== ADP-ribosylation factor guanine nucleotide-exchange factor sec71 (sec71) in Schizosaccharomyces pombe ==

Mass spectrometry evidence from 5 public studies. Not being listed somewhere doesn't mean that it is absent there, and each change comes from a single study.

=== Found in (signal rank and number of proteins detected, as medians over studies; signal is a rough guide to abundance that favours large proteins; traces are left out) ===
* cultured cells [#1300 of 3000 (2 studies, 1200 to 1400)]

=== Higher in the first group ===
* phosphate-free medium for 12 h vs before starvation, in Schizosaccharomyces pombe whole-cell lysates: 1.4×
* phosphate-free medium for 24 h vs before starvation, in Schizosaccharomyces pombe whole-cell lysates: 1.7×

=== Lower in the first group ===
* phosphate starvation for 12 h vs phosphate-replete medium, in culture medium of Schizosaccharomyces pombe cells grown in defined synthetic medium for 12 h: 1.5× (n=3)

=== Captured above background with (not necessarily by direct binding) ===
* Epe1-GFP pull-down vs untagged control, in anti-GFP pull-downs from Schizosaccharomyces pombe cells: quantified only in Epe1-GFP (n=3)